## Cyp8b1 (Cytochrome P450 family 8 subfamily B member 1), Rattus norvegicus

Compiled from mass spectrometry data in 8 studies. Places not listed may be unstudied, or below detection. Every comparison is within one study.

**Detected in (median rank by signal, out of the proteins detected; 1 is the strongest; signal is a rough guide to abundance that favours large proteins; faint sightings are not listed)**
  liver: #1400 of 3700 (7 studies, 660 to 2000)

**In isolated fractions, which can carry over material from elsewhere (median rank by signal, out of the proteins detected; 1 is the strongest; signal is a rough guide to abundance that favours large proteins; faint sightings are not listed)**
  liver, microsomes: #630 of 5400 (1 study)

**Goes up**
  high-dose disulfiram vs control diet, in liver of adult male Sprague-Dawley rats fed a standard diet: 1.6× (n=8)

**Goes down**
  pregnancy (day 18 of gestation) vs non-pregnant, in liver of adult female Wistar rats: 2.5× (n=7)